syj2 Inositol-1,4,5-trisphosphate 5-phosphatase 2, Schizosaccharomyces pombe [Q9USQ6]

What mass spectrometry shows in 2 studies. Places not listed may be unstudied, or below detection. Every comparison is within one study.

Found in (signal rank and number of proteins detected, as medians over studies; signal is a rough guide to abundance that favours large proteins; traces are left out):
* cultured cells  rank 1200 of 3600 (1 study)

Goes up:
* phosphate-free medium for 4 h vs before starvation, in Schizosaccharomyces pombe whole-cell lysates: 1.4x
* phosphate-free medium for 8 h vs before starvation, in Schizosaccharomyces pombe whole-cell lysates: 1.9x
* phosphate-free medium for 12 h vs before starvation, in Schizosaccharomyces pombe whole-cell lysates: 2.1x
* phosphate-free medium for 24 h vs before starvation, in Schizosaccharomyces pombe whole-cell lysates: 2.4x